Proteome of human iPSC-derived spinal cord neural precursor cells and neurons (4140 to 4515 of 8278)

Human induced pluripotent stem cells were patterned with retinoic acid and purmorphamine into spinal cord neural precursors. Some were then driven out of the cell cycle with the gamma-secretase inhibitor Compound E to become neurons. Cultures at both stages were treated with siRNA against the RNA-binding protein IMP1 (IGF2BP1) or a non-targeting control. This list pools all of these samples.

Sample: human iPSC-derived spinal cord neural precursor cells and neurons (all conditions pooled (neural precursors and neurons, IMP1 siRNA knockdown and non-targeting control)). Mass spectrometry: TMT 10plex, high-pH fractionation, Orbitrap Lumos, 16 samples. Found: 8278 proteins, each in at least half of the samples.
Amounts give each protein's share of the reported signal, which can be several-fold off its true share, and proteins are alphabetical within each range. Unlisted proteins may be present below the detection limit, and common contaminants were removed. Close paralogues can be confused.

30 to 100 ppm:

| gene | description |
| --- | --- |
| ACAP2 | Arf-GAP with coiled-coil, ANK repeat and PH domain-containing protein 2 |
| ACOT8 | Acyl-coenzyme A thioesterase 8 |
| ADCY2 | Adenylate cyclase type 2 |
| AGPAT5 | 1-acyl-sn-glycerol-3-phosphate acyltransferase epsilon |
| AIF1L | Allograft inflammatory factor 1-like |
| ALG11 | GDP-Man:Man(3)GlcNAc(2)-PP-Dol alpha-1,2-mannosyltransferase |
| ANAPC5 | Anaphase-promoting complex subunit 5 |
| ANKZF1 | tRNA endonuclease ANKZF1 |
| ANO10 | Anoctamin-10 |
| ANTXR2 | Anthrax toxin receptor 2 |
| ANXA11 | Annexin A11 |
| APC2 | Adenomatous polyposis coli protein 2 |
| ARHGAP32 | Rho GTPase-activating protein 32 |
| ARHGEF1 | Rho guanine nucleotide exchange factor 1 |
| ARHGEF17 | Rho guanine nucleotide exchange factor 17 |
| ARHGEF18 | Rho guanine nucleotide exchange factor 18 |
| ARIH2 | E3 ubiquitin-protein ligase ARIH2 |
| ARK2N | Protein ARK2N |
| ARL14EP | ARL14 effector protein |
| ARL2BP | ADP-ribosylation factor-like protein 2-binding protein |
| ARNT2 | Aryl hydrocarbon receptor nuclear translocator 2 |
| ATG4B | Cysteine protease ATG4B |
| ATP6V1G2 | V-type proton ATPase subunit G 2 |
| B3GALT6 | Beta-1,3-galactosyltransferase 6 |
| B3GLCT | Beta-1,3-glucosyltransferase |
| BAG1 | BAG family molecular chaperone regulator 1 |
| BAG2 | BAG family molecular chaperone regulator 2 |
| BCAN | Brevican core protein |
| BCHE | Cholinesterase |
| BDH1 | D-beta-hydroxybutyrate dehydrogenase, mitochondrial |
| BECN1 | Beclin-1 |
| BEND5 | BEN domain-containing protein 5 |
| BIRC2 | Baculoviral IAP repeat-containing protein 2 |
| BMP1 | Bone morphogenetic protein 1 |
| BMPR2 | Bone morphogenetic protein receptor type-2 |
| BPGM | Bisphosphoglycerate mutase |
| BRAT1 | Integrator complex assembly factor BRAT1 |
| BRCC3 | Lys-63-specific deubiquitinase BRCC36 |
| BRF1 | Transcription factor IIIB 90 kDa subunit |
| BSN | Protein bassoon |
| BTBD17 | BTB/POZ domain-containing protein 17 |
| CACFD1 | Calcium channel flower homolog |
| CCDC127 | Coiled-coil domain-containing protein 127 |
| CCDC9 | Coiled-coil domain-containing protein 9 |
| CCNL1 | Cyclin-L1 |
| CDH13 | Cadherin-13 |
| CDH6 | Cadherin-6 |
| CDK2 | Cyclin-dependent kinase 2 |
| CDYL | Chromodomain Y-like protein |
| CELF3 | CUGBP Elav-like family member 3 |
| CELF4 | CUGBP Elav-like family member 4 |
| CENPC | Centromere protein C |
| CHCHD4 | Mitochondrial intermembrane space import and assembly protein 40 |
| CHD1L | Chromodomain-helicase-DNA-binding protein 1-like |
| CHEK2 | Serine/threonine-protein kinase Chk2 |
| CHMP3 | Charged multivesicular body protein 3 |
| CHP1 | Calcineurin B homologous protein 1 |
| CLCN7 | H(+)/Cl(-) exchange transporter 7 |
| CLN5 | Bis(monoacylglycero)phosphate synthase CLN5 |
| CLSTN1 | Calsyntenin-1 |
| CLSTN2 | Calsyntenin-2 |
| CLSTN3 | Calsyntenin-3 |
| CNNM4 | Metal transporter CNNM4 |
| CNOT11 | CCR4-NOT transcription complex subunit 11 |
| CNOT4 | CCR4-NOT transcription complex subunit 4 |
| CNTNAP5 | Contactin-associated protein-like 5 |
| COA3 | Cytochrome c oxidase assembly factor 3 homolog, mitochondrial |
| COG8 | Conserved oligomeric Golgi complex subunit 8 |
| COLEC12 | Collectin-12 |
| COMMD10 | COMM domain-containing protein 10 |
| COMMD3 | COMM domain-containing protein 3 |
| COPZ1 | Coatomer subunit zeta-1 |
| COQ9 | Ubiquinone biosynthesis protein COQ9, mitochondrial |
| COX17 | Cytochrome c oxidase copper chaperone |
| COX7C | Cytochrome c oxidase subunit 7C, mitochondrial |
| CPLX2 | Complexin-2 |
| CSMD1 | CUB and sushi domain-containing protein 1 |
| CTSZ | Cathepsin Z |
| CYB5A | Cytochrome b5 |
| CYLD | Ubiquitin carboxyl-terminal hydrolase CYLD |
| DAD1 | Dolichyl-diphosphooligosaccharide--protein glycosyltransferase subunit DAD1 |
| DCTN5 | Dynactin subunit 5 |
| DDC | Aromatic-L-amino-acid decarboxylase |
| DDHD2 | Triacylglycerol hydrolase DDHD2 |
| DDX19A | ATP-dependent RNA helicase DDX19A |
| DHRS4 | Dehydrogenase/reductase SDR family member 4 |
| DISP2 | Protein dispatched homolog 2 |
| DLG1 | Disks large homolog 1 |
| DMTN | Dematin |
| DNAJA3 | DnaJ homolog subfamily A member 3, mitochondrial |
| DNAJB5 | DnaJ homolog subfamily B member 5 |
| DNASE2 | Deoxyribonuclease-2-alpha |
| DPP10 | Inactive dipeptidyl peptidase 10 |
| DROSHA | Ribonuclease 3 |
| DTX3 | Probable E3 ubiquitin-protein ligase DTX3 |
| DUSP12 | Dual specificity protein phosphatase 12 |
| DYNC1I1 | Cytoplasmic dynein 1 intermediate chain 1 |
| DYRK1A | Dual specificity tyrosine-phosphorylation-regulated kinase 1A |
| EFNB1 | Ephrin-B1 |
| EHD4 | EH domain-containing protein 4 |
| EI24 | Etoposide-induced protein 2.4 homolog |
| ELFN1 | Protein ELFN1 |
| EMC10 | ER membrane protein complex subunit 10 |
| EMC3 | ER membrane protein complex subunit 3 |
| EMC4 | ER membrane protein complex subunit 4 |
| EMC7 | Endoplasmic reticulum membrane protein complex subunit 7 |
| EMG1 | Ribosomal RNA small subunit methyltransferase NEP1 |
| EP300 | Histone acetyltransferase p300 |
| EPC1 | Enhancer of polycomb homolog 1 |
| EPHA5 | Ephrin type-A receptor 5 |
| EPHX2 | Bifunctional epoxide hydrolase 2 |
| ERBB2 | Receptor tyrosine-protein kinase erbB-2 |
| ERCC4 | DNA repair endonuclease XPF |
| ERG28 | Ergosterol biosynthetic protein 28 homolog |
| ESS2 | Splicing factor ESS-2 homolog |
| ETFDH | Electron transfer flavoprotein-ubiquinone oxidoreductase, mitochondrial |
| EZH2 | Histone-lysine N-methyltransferase EZH2 |
| FABP3 | Fatty acid-binding protein, heart |
| FAM107B | Protein FAM107B |
| FAM20B | Glycosaminoglycan xylosylkinase |
| FBLL1 | RNA 2'-O-methyltransferase FBLL1 |
| FBXL18 | F-box/LRR-repeat protein 18 |
| FBXL20 | F-box/LRR-repeat protein 20 |
| FBXO11 | F-box only protein 11 |
| FCHSD2 | F-BAR and double SH3 domains protein 2 |
| FGD3 | FYVE, RhoGEF and PH domain-containing protein 3 |
| FIG4 | Polyphosphoinositide phosphatase |
| FUNDC2 | FUN14 domain-containing protein 2 |
| GCSH | Glycine cleavage system H protein, mitochondrial |
| GET1 | Guided entry of tail-anchored proteins factor 1 |
| GGA3 | ADP-ribosylation factor-binding protein GGA3 |
| GGPS1 | Geranylgeranyl pyrophosphate synthase |
| GLRX | Glutaredoxin-1 |
| GLRX5 | Glutaredoxin-related protein 5, mitochondrial |
| GLTP | Glycolipid transfer protein |
| GNA12 | Guanine nucleotide-binding protein subunit alpha-12 |
| GNB4 | Guanine nucleotide-binding protein subunit beta-4 |
| GNG4 | Guanine nucleotide-binding protein G(I)/G(S)/G(O) subunit gamma-4 |
| GOLGA1 | Golgin subfamily A member 1 |
| GPCPD1 | Glycerophosphocholine phosphodiesterase GPCPD1 |
| GPM6B | Neuronal membrane glycoprotein M6-b |
| GPRASP2 | G-protein coupled receptor-associated sorting protein 2 |
| GTF2H1 | General transcription factor IIH subunit 1 |
| HEBP2 | Heme-binding protein 2 |
| HELZ | Probable helicase with zinc finger domain |
| HMCES | Abasic site processing protein HMCES |
| HPCAL1 | Hippocalcin-like protein 1 |
| HPRT1 | Hypoxanthine-guanine phosphoribosyltransferase |
| HS2ST1 | Heparan sulfate 2-O-sulfotransferase 1 |
| HSBP1 | Heat shock factor-binding protein 1 |
| IFT88 | Intraflagellar transport protein 88 homolog |
| INTS9 | Integrator complex subunit 9 |
| IRF2BP2 | Interferon regulatory factor 2-binding protein 2 |
| ISCU | Iron-sulfur cluster assembly enzyme ISCU |
| ITGA3 | Integrin alpha-3 |
| ITGB5 | Integrin beta-5 |
| JAK1 | Tyrosine-protein kinase JAK1 |
| KDM3A | Lysine-specific demethylase 3A |
| KHDC4 | KH homology domain-containing protein 4 |
| KMT2D | Histone-lysine N-methyltransferase 2D |
| KRAS | GTPase KRas |
| LACTB2 | Endoribonuclease LACTB2 |
| LDB1 | LIM domain-binding protein 1 |
| LIX1L | LIX1-like protein |
| LRWD1 | Leucine-rich repeat and WD repeat-containing protein 1 |
| LSG1 | Large subunit GTPase 1 homolog |
| LSM1 | U6 snRNA-associated Sm-like protein LSm1 |
| MAB21L2 | Protein mab-21-like 2 |
| MACROD1 | ADP-ribose glycohydrolase MACROD1 |
| MAD2L1 | Mitotic spindle assembly checkpoint protein MAD2A |
| MAEA | E3 ubiquitin-protein transferase MAEA |
| MAPK10 | Mitogen-activated protein kinase 10 |
| MBTD1 | MBT domain-containing protein 1 |
| MCFD2 | Multiple coagulation factor deficiency protein 2 |
| ME3 | NADP-dependent malic enzyme, mitochondrial |
| MED22 | Mediator of RNA polymerase II transcription subunit 22 |
| MED27 | Mediator of RNA polymerase II transcription subunit 27 |
| MED4 | Mediator of RNA polymerase II transcription subunit 4 |
| METTL26 | Methyltransferase-like 26 |
| METTL9 | Protein-L-histidine N-pros-methyltransferase |
| MFGE8 | Lactadherin |
| MICOS13 | MICOS complex subunit MIC13 |
| MIDEAS | Mitotic deacetylase-associated SANT domain protein |
| MIEN1 | Migration and invasion enhancer 1 |
| MINK1 | Misshapen-like kinase 1 |
| MKRN2 | E3 ubiquitin-protein ligase makorin-2 |
| MMP14 | Matrix metalloproteinase-14 |
| MOB1B | MOB kinase activator 1B |
| MPG | DNA-3-methyladenine glycosylase |
| MPHOSPH6 | M-phase phosphoprotein 6 |
| MRM3 | rRNA methyltransferase 3, mitochondrial |
| MRPL16 | Large ribosomal subunit protein uL16m |
| MRPL2 | Large ribosomal subunit protein uL2m |
| MRPL21 | Large ribosomal subunit protein bL21m |
| MRPL41 | Large ribosomal subunit protein mL41 |
| MRPL48 | Large ribosomal subunit protein mL48 |
| MRPS10 | Small ribosomal subunit protein uS10m |
| MRPS16 | Small ribosomal subunit protein bS16m |
| MRPS28 | Small ribosomal subunit protein bS1m |
| MRTFB | Myocardin-related transcription factor B |
| MSRA | Mitochondrial peptide methionine sulfoxide reductase |
| MT1F | Metallothionein-1F |
| MTG1 | Mitochondrial ribosome-associated GTPase 1 |
| MTMR2 | Phosphatidylinositol-3,5-bisphosphate 3-phosphatase MTMR2 |
| MTMR6 | Phosphatidylinositol-3,5-bisphosphate 3-phosphatase MTMR6 |
| MTNAP1 | Mitochondrial nucleoid-associated protein 1 |
| MYCBP | c-Myc-binding protein |
| MYD88 | Myeloid differentiation primary response protein MyD88 |
| MYO1D | Unconventional myosin-Id |
| NACC1 | Nucleus accumbens-associated protein 1 |
| NAT14 | Probable N-acetyltransferase 14 |
| NCOR2 | Nuclear receptor corepressor 2 |
| NDEL1 | Nuclear distribution protein nudE-like 1 |
| NDRG2 | Protein NDRG2 |
| NDUFA3 | NADH dehydrogenase [ubiquinone] 1 alpha subcomplex subunit 3 |
| NDUFAF1 | Complex I intermediate-associated protein 30, mitochondrial |
| NDUFAF3 | NADH dehydrogenase [ubiquinone] 1 alpha subcomplex assembly factor 3 |
| NDUFB6 | NADH dehydrogenase [ubiquinone] 1 beta subcomplex subunit 6 |
| NDUFB8 | NADH dehydrogenase [ubiquinone] 1 beta subcomplex subunit 8, mitochondrial |
| NECAB2 | N-terminal EF-hand calcium-binding protein 2 |
| NECAP1 | Adaptin ear-binding coat-associated protein 1 |
| NEGR1 | Neuronal growth regulator 1 |
| NEMP1 | Nuclear envelope integral membrane protein 1 |
| NHERF2 | Na(+)/H(+) exchange regulatory cofactor NHE-RF2 |
| NME2 | Nucleoside diphosphate kinase B |
| NME3 | Nucleoside diphosphate kinase 3 |
| NOC4L | Nucleolar complex protein 4 homolog |
| NOL10 | Nucleolar protein 10 |
| NOP16 | Nucleolar protein 16 |
| NSMCE3 | Non-structural maintenance of chromosomes element 3 homolog |
| NT5C | 5'(3')-deoxyribonucleotidase, cytosolic type |
| NTMT1 | N-terminal Xaa-Pro-Lys N-methyltransferase 1 |
| NUBP1 | Cytosolic Fe-S cluster assembly factor NUBP1 |
| NUBP2 | Cytosolic Fe-S cluster assembly factor NUBP2 |
| NUDT9 | ADP-ribose pyrophosphatase, mitochondrial |
| NUP43 | Nucleoporin Nup43 |
| OPCML | Opioid-binding protein/cell adhesion molecule |
| ORC2 | Origin recognition complex subunit 2 |
| OSCP1 | Protein OSCP1 |
| OTUD6B | Deubiquitinase OTUD6B |
| P4HA2 | Prolyl 4-hydroxylase subunit alpha-2 |
| PAM16 | Mitochondrial import inner membrane translocase subunit TIM16 |
| PAXX | Protein PAXX |
| PCDHA4 | Protocadherin alpha-4 |
| PCP4 | Calmodulin regulator protein PCP4 |
| PDCD10 | Programmed cell death protein 10 |
| PDE4B | 3',5'-cyclic-AMP phosphodiesterase 4B |
| PHF10 | PHD finger protein 10 |
| PHF23 | PHD finger protein 23 |
| PIH1D1 | PIH1 domain-containing protein 1 |
| PIR | Pirin |
| PJA1 | E3 ubiquitin-protein ligase Praja-1 |
| PLA2G15 | Lysosomal phospholipase A and acyltransferase |
| PLCB3 | 1-phosphatidylinositol 4,5-bisphosphate phosphodiesterase beta-3 |
| PLCL2 | Inactive phospholipase C-like protein 2 |
| PNMA1 | Paraneoplastic antigen Ma1 |
| POLD3 | DNA polymerase delta subunit 3 |
| POLR1B | DNA-directed RNA polymerase I subunit RPA2 |
| POLR1C | DNA-directed RNA polymerases I and III subunit RPAC1 |
| POLR2D | DNA-directed RNA polymerase II subunit RPB4 |
| POLR2H | DNA-directed RNA polymerases I, II, and III subunit RPABC3 |
| PPAN | Suppressor of SWI4 1 homolog |
| PPM1F | Protein phosphatase 1F |
| PPP1CA | Serine/threonine-protein phosphatase PP1-alpha catalytic subunit |
| PPP2R2D | Serine/threonine-protein phosphatase 2A 55 kDa regulatory subunit B delta isoform |
| PRCC | Proline-rich protein PRCC |
| PROS1 | Vitamin K-dependent protein S |
| PSPH | Phosphoserine phosphatase |
| PTBP3 | Polypyrimidine tract-binding protein 3 |
| PTDSS1 | Phosphatidylserine synthase 1 |
| PTGR2 | Prostaglandin reductase 2 |
| PTGR3 | Prostaglandin reductase 3 |
| PTPRO | Receptor-type tyrosine-protein phosphatase O |
| PUDP | Pseudouridine-5'-phosphatase |
| PWWP3A | PWWP domain-containing DNA repair factor 3A |
| QSER1 | Glutamine and serine-rich protein 1 |
| RAB11B | Ras-related protein Rab-11B |
| RAB9B | Ras-related protein Rab-9B |
| RABGAP1L | Rab GTPase-activating protein 1-like, isoform 10 |
| RAMAC | RNA guanine-N7 methyltransferase activating subunit |
| RASSF2 | Ras association domain-containing protein 2 |
| RBMX2 | RNA-binding motif protein, X-linked 2 |
| RBMXL1 | RNA binding motif protein, X-linked-like-1 |
| RER1 | Protein RER1 |
| RERE | Arginine-glutamic acid dipeptide repeats protein |
| RIPOR1 | Rho family-interacting cell polarization regulator 1 |
| RMND1 | Required for meiotic nuclear division protein 1 homolog |
| RMND5A | E3 ubiquitin-protein transferase RMND5A |
| RND3 | Rho-related GTP-binding protein RhoE |
| RNF123 | E3 ubiquitin-protein ligase RNF123 |
| RNF31 | E3 ubiquitin-protein ligase RNF31 |
| RPP30 | Ribonuclease P protein subunit p30 |
| RPS27 | Small ribosomal subunit protein eS27 |
| RPS27A | Ubiquitin-ribosomal protein eS31 fusion protein |
| RPS6KA1 | Ribosomal protein S6 kinase alpha-1 |
| RRP7A | Ribosomal RNA-processing protein 7 homolog A |
| RRP8 | Ribosomal RNA-processing protein 8 |
| RTN4IP1 | NAD(P)H oxidoreductase RTN4IP1, mitochondrial |
| SAAL1 | Protein SAAL1 |
| SARAF | Store-operated calcium entry-associated regulatory factor |
| SAT2 | Thialysine N-epsilon-acetyltransferase |
| SCD5 | Stearoyl-CoA desaturase 5 |
| SCRN3 | Secernin-3 |
| SDC2 | Syndecan-2 |
| SEC24D | Protein transport protein Sec24D |
| SEZ6L2 | Seizure 6-like protein 2 |
| SGF29 | SAGA-associated factor 29 |
| SH3KBP1 | SH3 domain-containing kinase-binding protein 1 |
| SHOX2 | Short stature homeobox protein 2 |
| SIRPA | Tyrosine-protein phosphatase non-receptor type substrate 1 |
| SLC25A6 | ADP/ATP translocase 3 |
| SLC27A3 | Long-chain fatty acid transport protein 3 |
| SLC30A1 | Proton-coupled zinc antiporter SLC30A1 |
| SLC35B2 | Adenosine 3'-phospho 5'-phosphosulfate transporter 1 |
| SLC39A6 | Zinc transporter ZIP6 |
| SLC4A4 | Electrogenic sodium bicarbonate cotransporter 1 |
| SLC7A5 | Large neutral amino acids transporter small subunit 1 |
| SLITRK1 | SLIT and NTRK-like protein 1 |
| SMG7 | Nonsense-mediated mRNA decay factor SMG7 |
| SMG9 | Nonsense-mediated mRNA decay factor SMG9 |
| SMPD1 | Sphingomyelin phosphodiesterase |
| SMYD3 | Histone-lysine N-methyltransferase SMYD3 |
| SNX29 | Sorting nexin-29 |
| SOBP | Sine oculis-binding protein homolog |
| SORCS2 | VPS10 domain-containing receptor SorCS2 |
| SPARCL1 | SPARC-like protein 1 |
| SPATS2 | Spermatogenesis-associated serine-rich protein 2 |
| SPPL2B | Signal peptide peptidase-like 2B |
| SREBF2 | Sterol regulatory element-binding protein 2 |
| SSR4 | Translocon-associated protein subunit delta |
| STMN4 | Stathmin-4 |
| STX8 | Syntaxin-8 |
| SUPT4H1 | Transcription elongation factor SPT4 |
| SYT2 | Synaptotagmin-2 |
| TACO1 | Translational activator of cytochrome c oxidase 1 |
| TAF6L | TAF6-like RNA polymerase II p300/CBP-associated factor-associated factor 65 kDa subunit 6L |
| TAMM41 | Phosphatidate cytidylyltransferase, mitochondrial |
| TARBP2 | RISC-loading complex subunit TARBP2 |
| TBC1D23 | TBC1 domain family member 23 |
| TBCEL | Tubulin-specific chaperone cofactor E-like protein |
| TECPR1 | Tectonin beta-propeller repeat-containing protein 1 |
| THY1 | Thy-1 membrane glycoprotein |
| TIAM1 | Rho guanine nucleotide exchange factor TIAM1 |
| TIMM10 | Mitochondrial import inner membrane translocase subunit Tim10 |
| TIMM21 | Mitochondrial import inner membrane translocase subunit Tim21 |
| TIMM8B | Mitochondrial import inner membrane translocase subunit Tim8 B |
| TMEM120A | Transmembrane protein 120A |
| TMEM94 | Transmembrane protein 94 |
| TOP3B | DNA topoisomerase 3-beta-1 |
| TP53I11 | Tumor protein p53-inducible protein 11 |
| TRAK1 | Trafficking kinesin-binding protein 1 |
| TRAM1 | Translocating chain-associated membrane protein 1 |
| TRAPPC5 | Trafficking protein particle complex subunit 5 |
| TSC22D3 | TSC22 domain family protein 3 |
| TUBA1C | Tubulin alpha-1C chain |
| TUT7 | Terminal uridylyltransferase 7 |
| TXNRD2 | Thioredoxin reductase 2, mitochondrial |
| UBAP1 | Ubiquitin-associated protein 1 |
| UBE2Z | Ubiquitin-conjugating enzyme E2 Z |
| UBN2 | Ubinuclein-2 |
| UHRF1 | E3 ubiquitin-protein ligase UHRF1 |
| UNC119B | Protein unc-119 homolog B |
| UQCR10 | Cytochrome b-c1 complex subunit 9 |
| VARS2 | Valine--tRNA ligase, mitochondrial |
| VCAM1 | Vascular cell adhesion protein 1 |
| VCAN | Versican core protein |
| WASHC3 | WASH complex subunit 3 |
| WDR45B | WD repeat domain phosphoinositide-interacting protein 3 |
| YEATS2 | YEATS domain-containing protein 2 |
| ZDHHC17 | Palmitoyltransferase ZDHHC17 |
| ZFP37 | Zinc finger protein 37 homolog |
| ZNF48 | Zinc finger protein 48 |
| ZNF598 | E3 ubiquitin-protein ligase ZNF598 |
| ZNF608 | Zinc finger protein 608 |
| ZNF830 | Zinc finger protein 830 |
| ZNG1B | Zinc-regulated GTPase metalloprotein activator 1B |